## Rattus norvegicus Ubiquitin-like protein 3 (Ubl3)

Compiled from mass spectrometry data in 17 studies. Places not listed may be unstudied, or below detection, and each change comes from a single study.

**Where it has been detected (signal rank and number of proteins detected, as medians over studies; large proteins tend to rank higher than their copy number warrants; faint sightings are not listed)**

INS-1 832/13 cells: #1000 of 3200 (1 study)
urine: #940 of 1900 (1 study)
trigeminal ganglion: #1800 of 4800 (1 study)
cerebral cortex: #1700 of 3900 (1 study)
spinal cord: #2500 of 5500 (4 studies, 1500 to 4000)
oligodendrocyte precursor cells: #2000 of 3400 (1 study)
lateral septum: #2200 of 3800 (1 study)
kidney tubules: #3000 of 5900 (1 study)
hippocampus: #3900 of 8500 (2 studies, 2900 to 4900)
glomerulus: #3400 of 6200 (1 study)
frontal cortex: #3400 of 5800 (2 studies, 2900 to 3900)
INS-1E cells: #4700 of 10000 (1 study)

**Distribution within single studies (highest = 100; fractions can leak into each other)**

fractions of INS-1E cells: membranes 100, whole 76, nucleus 67, cytoplasm 8

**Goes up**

NHE6 knockout vs wild type — hippocampus of young (1.5-month-old) male rats — 1.3x (n=7)
7-day myotubes vs undifferentiated myoblasts — membrane-enriched fraction of rat L6 myoblast cell line differentiated into myotubes — 1.5x (n=3)

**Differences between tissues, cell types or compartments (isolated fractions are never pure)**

cytoplasm vs total lysate — Rattus norvegicus INS-1E cells — 12x lower (n=3)